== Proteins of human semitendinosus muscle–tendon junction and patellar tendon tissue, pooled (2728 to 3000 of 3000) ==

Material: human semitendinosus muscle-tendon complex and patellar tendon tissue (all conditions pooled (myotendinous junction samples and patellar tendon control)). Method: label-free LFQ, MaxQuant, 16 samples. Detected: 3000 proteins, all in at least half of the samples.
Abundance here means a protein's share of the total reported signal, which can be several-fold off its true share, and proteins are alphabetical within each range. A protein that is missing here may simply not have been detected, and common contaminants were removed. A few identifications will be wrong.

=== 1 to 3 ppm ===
Gene,Name
AASDHPPT,L-aminoadipate-semialdehyde dehydrogenase-phosphopantetheinyl transferase
ABCF2,ATP-binding cassette sub-family F member 2
ADAR,Double-stranded RNA-specific adenosine deaminase
AGPAT1,1-acyl-sn-glycerol-3-phosphate acyltransferase alpha
AKT2,RAC-beta serine/threonine-protein kinase
ALCAM,CD166 antigen
ALDH18A1,Delta-1-pyrroline-5-carboxylate synthase
ALG1,Chitobiosyldiphosphodolichol beta-mannosyltransferase
ANKRD23,Ankyrin repeat domain-containing protein 23
ANTXR2,Anthrax toxin receptor 2
ARMCX1,Armadillo repeat-containing X-linked protein 1
ARPC5L,Actin-related protein 2/3 complex subunit 5-like protein
ATE1,Arginyl-tRNA--protein transferase 1
ATP6V1E1,V-type proton ATPase subunit E 1
BTD,Biotinidase
CA5B,"Carbonic anhydrase 5B, mitochondrial"
CAPN5,Calpain-5
CBX1,Chromobox protein homolog 1
CCDC134,Coiled-coil domain-containing protein 134
CCDC25,Coiled-coil domain-containing protein 25
CCN2,CCN family member 2
CDH5,Cadherin-5
CHCHD6,MICOS complex subunit MIC25
CHMP1A,Charged multivesicular body protein 1a
CLASP1,CLIP-associating protein 1
CLASP2,CLIP-associating protein 2
CLIP2,CAP-Gly domain-containing linker protein 2
CLPTM1L,Lipid scramblase CLPTM1L
CMC1,COX assembly mitochondrial protein homolog
COA7,Cytochrome c oxidase assembly factor 7
CORO1A,Coronin-1A
CRTAC1,Cartilage acidic protein 1
CTCF,Transcriptional repressor CTCF
CTPS1/CTPS2,CTP synthase 1
CTSC,Dipeptidyl peptidase 1
DARS2,"Aspartate--tRNA ligase, mitochondrial"
DCPS,m7GpppX diphosphatase
DDR2,Discoidin domain-containing receptor 2
DDX21,Nucleolar RNA helicase 2
DIP2C,Disco-interacting protein 2 homolog C
DMTN,Dematin
DNAJC1,DnaJ homolog subfamily C member 1
DTYMK,Thymidylate kinase
ECSIT,"Evolutionarily conserved signaling intermediate in Toll pathway, mitochondrial"
EEPD1,Endonuclease/exonuclease/phosphatase family domain-containing protein 1
EFNB1,Ephrin-B1
EHD3,EH domain-containing protein 3
EIF4E3,Eukaryotic translation initiation factor 4E type 3
EOGT,EGF domain-specific O-linked N-acetylglucosamine transferase
EPHX2,Bifunctional epoxide hydrolase 2
EXOC3,Exocyst complex component 3
EXOC4,Exocyst complex component 4
EXOG,"Nuclease EXOG, mitochondrial"
FAM234A,Protein FAM234A
FAM98A,Protein FAM98A
FAP,Prolyl endopeptidase FAP
FBLN5,Fibulin-5
FHIT,Bis(5'-adenosyl)-triphosphatase
FKBP15,FK506-binding protein 15
FMNL2,Formin-like protein 2
FNTA,Protein farnesyltransferase/geranylgeranyltransferase type-1 subunit alpha
FSTL1,Follistatin-related protein 1
FUBP3,Far upstream element-binding protein 3
GALK1,Galactokinase
GAP43,Neuromodulin
GCLM,Glutamate--cysteine ligase regulatory subunit
GIMAP4,GTPase IMAP family member 4
GLCE,D-glucuronyl C5-epimerase
GOLGA3,Golgin subfamily A member 3
GPHN,Gephyrin
GTF2I,General transcription factor II-I
GUF1,"Translation factor GUF1, mitochondrial"
HCFC1,Host cell factor 1
HOMER2,Homer protein homolog 2
IL6ST,Interleukin-6 receptor subunit beta
ISCU,Iron-sulfur cluster assembly enzyme ISCU
ISOC1,Isochorismatase domain-containing protein 1
ITSN1,Intersectin-1
KPNA6/KPNA5,Importin subunit alpha-7
KYAT1,Kynurenine--oxoglutarate transaminase 1
LBR,Delta(14)-sterol reductase LBR
LCP1,Plastin-2
LRRFIP2,Leucine-rich repeat flightless-interacting protein 2
LTF,Lactotransferrin
LYVE1,Lymphatic vessel endothelial hyaluronic acid receptor 1
MAN1A1,"Mannosyl-oligosaccharide 1,2-alpha-mannosidase IA"
MAN2A2,Alpha-mannosidase 2x
MAN2B1,Lysosomal alpha-mannosidase
MAP1S,Microtubule-associated protein 1S
MAP2K4,Dual specificity mitogen-activated protein kinase kinase 4
MAP7D1,MAP7 domain-containing protein 1
MAPK9,Mitogen-activated protein kinase 9
MARS1,"Methionine--tRNA ligase, cytoplasmic"
MBLAC2,Acyl-coenzyme A thioesterase MBLAC2
MCUR1,Mitochondrial calcium uniporter regulator 1
MEMO1,Protein MEMO1
MFAP2,Microfibrillar-associated protein 2
MIPEP,Mitochondrial intermediate peptidase
MOCS2,Molybdopterin synthase sulfur carrier subunit
MPP1,55 kDa erythrocyte membrane protein
MRE11,Double-strand break repair protein MRE11
MRPL11,Large ribosomal subunit protein uL11m
MRPL16,Large ribosomal subunit protein uL16m
MRPL18,Large ribosomal subunit protein uL18m
MRPL22,Large ribosomal subunit protein uL22m
MRPL24,Large ribosomal subunit protein uL24m
MRPL38,Large ribosomal subunit protein mL38
MRPL43,Large ribosomal subunit protein mL43
MRPS14,Small ribosomal subunit protein uS14m
MRPS23,Small ribosomal subunit protein mS23
MRPS27,Small ribosomal subunit protein mS27
MRPS30,Large ribosomal subunit protein mL65
MRRF,"Ribosome-recycling factor, mitochondrial"
MSRB2,"Methionine-R-sulfoxide reductase B2, mitochondrial"
MSRB3,Methionine-R-sulfoxide reductase B3
MTIF2,"Translation initiation factor IF-2, mitochondrial"
MYADM,Myeloid-associated differentiation marker
NAA10,N-alpha-acetyltransferase 10
NAGK,N-acetyl-D-glucosamine kinase
NARS2,Asparaginyl-tRNA synthetase
NCK1,SH2/SH3 adapter protein NCK1
NDUFAF5,"Arginine-hydroxylase NDUFAF5, mitochondrial"
NHERF1,Na(+)/H(+) exchange regulatory cofactor NHE-RF1
NT5DC1,5'-nucleotidase domain-containing protein 1
NTPCR,Cancer-related nucleoside-triphosphatase
NUDCD2,NudC domain-containing protein 2
NUDCD3,NudC domain-containing protein 3
NUDT4/NUDT11/NUDT10,Diphosphoinositol polyphosphate phosphohydrolase 2
NUP155,Nuclear pore complex protein Nup155
NUP35,Nucleoporin NUP35
NUP62,Nuclear pore glycoprotein p62
OSBPL9,Oxysterol-binding protein-related protein 9
OXSR1,Serine/threonine-protein kinase OSR1
PAMR1,Inactive serine protease PAMR1
PANX1,Pannexin-1
PCDH1,Protocadherin-1
PEX19,Peroxisomal biogenesis factor 19
PGM2L1,"Glucose 1,6-bisphosphate synthase"
PHYKPL,5-phosphohydroxy-L-lysine phospho-lyase
PI4KA,Phosphatidylinositol 4-kinase alpha
PIN4,Peptidyl-prolyl cis-trans isomerase NIMA-interacting 4
PITHD1,PITH domain-containing protein 1
PLA2G4C,Cytosolic phospholipase A2 gamma
PLOD3,Multifunctional procollagen lysine hydroxylase and glycosyltransferase LH3
PLSCR3,Phospholipid scramblase 3
PLXND1,Plexin-D1
PPFIBP1,Liprin-beta-1
PPIL3,Peptidyl-prolyl cis-trans isomerase-like 3
PPM1B,Protein phosphatase 1B
PPM1F,Protein phosphatase 1F
PPM1G,Protein phosphatase 1G
PPP2R3A,Serine/threonine-protein phosphatase 2A regulatory subunit B'' subunit alpha
PPP2R5D,Serine/threonine-protein phosphatase 2A 56 kDa regulatory subunit delta isoform
PPTC7,Protein phosphatase PTC7 homolog
PRKAR2B,cAMP-dependent protein kinase type II-beta regulatory subunit
PRRC1,Protein PRRC1
PSTPIP1,Proline-serine-threonine phosphatase-interacting protein 1
PTER,N-acetyltaurine hydrolase
PTGR3,Prostaglandin reductase 3
PURB,Transcriptional regulator protein Pur-beta
PVALB,Parvalbumin alpha
PVR,Poliovirus receptor
QNG1,Queuosine 5'-phosphate N-glycosylase/hydrolase
RAB4A,Ras-related protein Rab-4A
RABEP1,Rab GTPase-binding effector protein 1
RAD50,DNA repair protein RAD50
RASA4/RASA4B,Ras GTPase-activating protein 4
RBBP9,Serine hydrolase RBBP9
RCC2,Protein RCC2
REEP1,Receptor expression-enhancing protein 1
RETREG1,Reticulophagy regulator 1
RHBDF1,Inactive rhomboid protein 1
RPL36,Large ribosomal subunit protein eL36
RSL1D1,Ribosomal L1 domain-containing protein 1
SCARA5,Scavenger receptor class A member 5
SCFD2,Sec1 family domain-containing protein 2
SERPINE2,Glia-derived nexin
SHPK,Sedoheptulokinase
SLC12A2,Solute carrier family 12 member 2
SLC38A10,Solute carrier family 38 member 10
SMIM13,Small integral membrane protein 13
SMYD2,N-lysine methyltransferase SMYD2
SNCA,Alpha-synuclein
SRPX,Sushi repeat-containing protein SRPX
SRSF5,Serine/arginine-rich splicing factor 5
STAT6,Signal transducer and activator of transcription 6
TBC1D4,TBC1 domain family member 4
TEX264,Testis-expressed protein 264
TGFB1I1,Transforming growth factor beta-1-induced transcript 1 protein
TIAL1,Nucleolysin TIAR
TIMM29,Mitochondrial import inner membrane translocase subunit Tim29
TIMP3,Metalloproteinase inhibitor 3
TK2,"Thymidine kinase 2, mitochondrial"
TMEM106B,Transmembrane protein 106B
TMEM165,Putative divalent cation/proton antiporter TMEM165
TMEM186,Transmembrane protein 186
TMEM214,Transmembrane protein 214
TOR1B,Torsin-1B
UBA2,SUMO-activating enzyme subunit 2
UBAC1,Ubiquitin-associated domain-containing protein 1
UBR4,E3 ubiquitin-protein ligase UBR4
UFC1,Ubiquitin-fold modifier-conjugating enzyme 1
USP13,Ubiquitin carboxyl-terminal hydrolase 13
VPS13A,Intermembrane lipid transfer protein VPS13A
VPS26B,Vacuolar protein sorting-associated protein 26B
VTI1A,Vesicle transport through interaction with t-SNAREs homolog 1A
XPO7,Exportin-7

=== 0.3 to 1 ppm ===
Gene,Name
ABRACL,Costars family protein ABRACL
AFDN,Afadin
ALDH16A1,Aldehyde dehydrogenase family 16 member A1
ARMCX3,Armadillo repeat-containing X-linked protein 3
ATP8A1,Phospholipid-transporting ATPase IA
CARNS1,Carnosine synthase 1
CASP7,Caspase-7
CCDC93,Coiled-coil domain-containing protein 93
CFP,Properdin
CHMP3,Charged multivesicular body protein 3
CLYBL,"Citramalyl-CoA lyase, mitochondrial"
DCTD,Deoxycytidylate deaminase
DDX46,Probable ATP-dependent RNA helicase DDX46
DHRS3,Short-chain dehydrogenase/reductase 3
DPP9,Dipeptidyl peptidase 9
DTD1,D-aminoacyl-tRNA deacylase 1
EML2,Echinoderm microtubule-associated protein-like 2
FBLN7,Fibulin-7
FGD4,"FYVE, RhoGEF and PH domain-containing protein 4"
FRAS1,Extracellular matrix organizing protein FRAS1
FXYD1,Phospholemman
GAA,Lysosomal alpha-glucosidase
GALNT16,Polypeptide N-acetylgalactosaminyltransferase 16
GBA1,Lysosomal acid glucosylceramidase
GCLC,Glutamate--cysteine ligase catalytic subunit
GGT7,Glutathione hydrolase 7
GNPAT,Dihydroxyacetone phosphate acyltransferase
HAX1,HCLS1-associated protein X-1
HDGFL2,Hepatoma-derived growth factor-related protein 2
HLA-DQA1,"HLA class II histocompatibility antigen, DQ alpha 1 chain"
HSBP1,Heat shock factor-binding protein 1
IGBP1,Immunoglobulin-binding protein 1
IPO9,Importin-9
KIFBP,KIF-binding protein
MMP14,Matrix metalloproteinase-14
MRPL55,Large ribosomal subunit protein mL55
NRDC,Nardilysin
NUDT16/NUDT16L1,U8 snoRNA-decapping enzyme
NUP205,Nuclear pore complex protein Nup205
NUP54,Nucleoporin p54
OTUD4,OTU domain-containing protein 4
PDK1,"[Pyruvate dehydrogenase (acetyl-transferring)] kinase isozyme 1, mitochondrial"
PIR,Pirin
PISD,"Phosphatidylserine decarboxylase proenzyme, mitochondrial"
PLIN5,Perilipin-5
PLSCR4,Phospholipid scramblase 4
PNN,Pinin
PSMB10,Proteasome subunit beta type-10
RBKS,Ribokinase
RHEB,GTP-binding protein Rheb
SIRT3,"NAD-dependent protein deacetylase sirtuin-3, mitochondrial"
SKIC2,Superkiller complex protein 2
SMOC1,SPARC-related modular calcium-binding protein 1
SMYD5,Protein-lysine N-trimethyltransferase SMYD5
SPATA20,Spermatogenesis-associated protein 20
SPRYD7,SPRY domain-containing protein 7
SRP19,Signal recognition particle 19 kDa protein
STARD7,"StAR-related lipid transfer protein 7, mitochondrial"
TGM2,Protein-glutamine gamma-glutamyltransferase 2
THNSL1,Threonine synthase-like 1
TOM1L2,TOM1-like protein 2
UBA3,NEDD8-activating enzyme E1 catalytic subunit
UMPS,Uridine 5'-monophosphate synthase
USP47,Ubiquitin carboxyl-terminal hydrolase 47
VSIG4,V-set and immunoglobulin domain-containing protein 4

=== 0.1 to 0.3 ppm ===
Gene,Protein
ANKRD1,Ankyrin repeat domain-containing protein 1